# Rattus norvegicus Sdf2 – Stromal cell derived factor 2

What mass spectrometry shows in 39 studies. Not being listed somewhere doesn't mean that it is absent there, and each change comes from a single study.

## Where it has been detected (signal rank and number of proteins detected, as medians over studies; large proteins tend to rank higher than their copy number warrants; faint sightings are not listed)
R28 cells | #440 of 4200 (1 study)
INS-1E cells | #1100 of 10000 (1 study)
bone marrow mesenchymal stromal cells | #1300 of 7300 (1 study)
INS-1 cells | #1500 of 5000 (1 study)
astrocytes | #1400 of 3700 (1 study)
oligodendrocyte precursor cells | #1400 of 3400 (1 study)
PC12 cells | #1600 of 3600 (1 study)
submandibular gland | #1900 of 4700 (1 study)
kidney tubules | #2200 of 5900 (1 study)
RCS cells | #1700 of 3400 (1 study)
glomerulus | #2300 of 6200 (1 study)
cardiomyocytes | #2000 of 4700 (2 studies, 1200 to 2800)
nucleus accumbens | #2000 of 4600 (1 study)
cortical neurons | #2000 of 4700 (1 study)
atrial cardiomyocytes | #2200 of 4400 (1 study)
medial prefrontal cortex | #2300 of 4500 (1 study)
kidney | #3000 of 7600 (2 studies, 2900 to 3200)
cerebral cortex | #2200 of 3900 (1 study)
brain | #2700 of 6100 (2 studies, 2300 to 3100)
cardiac fibroblasts | #1900 of 2800 (1 study)
cultured neuronal cells | #3000 of 6300 (1 study)
liver | #2600 of 4600 (3 studies, 2200 to 2700)
spinal cord | #3200 of 6700 (2 studies, 3100 to 3300)
prostate | #2500 of 3900 (1 study)
frontal cortex | #2900 of 4800 (1 study)
hippocampus | #3500 of 5600 (5 studies, 1500 to 4400)
heart | #3700 of 6500 (2 studies, 3400 to 4100)
primitive heart tube | #4200 of 7100 (1 study)
left atrium | #3900 of 5600 (1 study)
heart primordium | #4500 of 7200 (1 study)
neurointermediate lobe of pituitary | #4700 of 7400 (2 studies, 4300 to 5000)

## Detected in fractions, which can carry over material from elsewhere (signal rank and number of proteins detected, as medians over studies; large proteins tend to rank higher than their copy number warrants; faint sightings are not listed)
INS-1E cells, membranes | #690 of 9300 (1 study)
INS-1E cells, nucleus | #850 of 9300 (1 study)

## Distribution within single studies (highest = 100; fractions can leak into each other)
tumor cell spheroids 100, angiotumoroids 52, microvascular fragment spheroids 30
fractions of INS-1E cells: nucleus 100, membranes 81, whole 47, cytoplasm 1

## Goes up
angiotumoroid (tumor cells plus microvascular fragments) vs microvascular fragment spheroid, in angiotumoroids of primary rat breast tumor cells co-cultured with adipose-derived microvascular fragments in low-attachment culture vs spheroids of rat adipose-derived microvascular fragments grown in low-attachment culture: 1.7-fold (n=4)
pregnancy (day 18 of gestation) vs non-pregnant, in liver of adult female Wistar rats: 1.8-fold (n=7)

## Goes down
angiotumoroid (tumor cells plus microvascular fragments) vs tumor cell spheroid, in angiotumoroids of primary rat breast tumor cells co-cultured with adipose-derived microvascular fragments in low-attachment culture vs spheroids of primary rat breast tumor cells grown in low-attachment culture: 1.9-fold (n=4)
thapsigargin 200 nM (24 h) vs untreated, in rat INS-1E insulinoma cells: 1.4-fold (n=2)

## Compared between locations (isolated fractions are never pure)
cytoplasm vs total lysate, in Rattus norvegicus INS-1E cells: 63-fold lower (n=3)
nucleus vs total lysate, in Rattus norvegicus INS-1E cells: 2-fold higher (n=3)